Metabolites in spent culture supernatant of the mouse gut bacterium Turicimonas muris

Turicimonas muris is an anaerobic Gram-negative bacterium of the family Sutterellaceae, isolated from the mouse intestine. It was grown anaerobically in modified brain heart infusion broth to early plateau phase. The cells were removed, and the supernatant was methanol-extracted and profiled for polar metabolites by hydrophilic-interaction LC-MS in negative ion mode.

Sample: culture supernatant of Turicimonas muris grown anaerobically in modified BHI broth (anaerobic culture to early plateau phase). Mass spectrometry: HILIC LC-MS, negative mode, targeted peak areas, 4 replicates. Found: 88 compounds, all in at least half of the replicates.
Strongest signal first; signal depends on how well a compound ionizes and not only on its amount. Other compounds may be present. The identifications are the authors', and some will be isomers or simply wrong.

  Pyroglutamic acid
  Succinic acid
  Arginine
  Glutamic acid
  Adenine
  Hypoxanthine
  Uracil
  Lysine
  Xanthine
  Threonine
  Serine
  Leucine
  Histidine
  Methionine
  Inosine
  Phenylalanine
  Ketoleucine
  Tyrosine
  4-Hydroxybenzaldehyde
  Tryptophan
  Glycerol 3-phosphate
  Carnosine
  Uridine
  Fumaric acid
  Valine
  Ornithine
  Nicotinic acid
  Taurine
  Guanine
  N-Acetylglutamic acid
  Guanosine
  N-Acetylalanine
  3-Hydroxybutyric acid
  Adenosine
  Hippuric acid
  Uric acid
  Alanine
  Creatinine
  N-Acetylmethionine
  Creatine
  3-Methyl-2-oxovaleric acid
  cAMP
  cGMP
  Xanthosine
  Pantothenic acid
  2',3'-Cyclic CMP
  Orotic acid
  CMP
  Azelaic acid
  Pyrrole-2-carboxylic acid
  UMP
  Allantoin
  Riboflavin
  Indoxyl sulfate
  Proline
  4-Hydroxybenzoic acid
  Glutamine
  Shikimic acid
  Maleamic acid
  Biotin
  3-Hydroxybenzoic acid
  Galactose 1-phosphate
  6-Hydroxynicotinic acid
  Cysteic acid
  AMP
  Thymidine
  Pterin
  trans-4-Hydroxyproline
  4-Guanidinobutanoic acid
  GMP
  5-Hydroxylysine
  Phosphoethanolamine
  Glucose 6-phosphate
  Glucosamine 6-phosphate
  12-Hydroxylauric acid
  10-Hydroxydecanoic acid
  Indolepyruvic acid
  dTMP
  Phosphoserine
  Hypotaurine
  Aminoisobutyric acid
  Ferulic acid
  Glycocholic acid
  Guanidoacetic acid
  Glucosaminic acid
  IMP
  Deoxycytidine
  dCMP

Succinic acid and pyroglutamic acid dominate, followed by medium-derived amino acids and purine bases such as adenine, hypoxanthine and xanthine. Pyroglutamic acid can arise artifactually from glutamine and glutamate.